== PF3D7_1119600 (ATP-dependent zinc metalloprotease FTSH, putative) in Plasmodium falciparum ==

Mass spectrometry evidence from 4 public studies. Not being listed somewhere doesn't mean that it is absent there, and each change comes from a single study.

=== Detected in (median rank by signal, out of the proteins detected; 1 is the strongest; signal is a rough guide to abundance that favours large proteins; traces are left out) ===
- gametocytes — #550 of 4300 (1 study)
- cultured cells — #1600 of 3800 (2 studies, 740 to 2400)
- asexual blood stage (Plasmodium falciparum with Homo sapiens) — #2000 of 5900 (1 study)

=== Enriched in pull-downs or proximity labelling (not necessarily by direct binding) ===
- PF3D7_0306100-GFP pull-down vs control beads, in GFP-trap pull-downs from nuclear extract of mixed-stage asexual Plasmodium falciparum 3D7 parasites: 3.6-fold (n=4)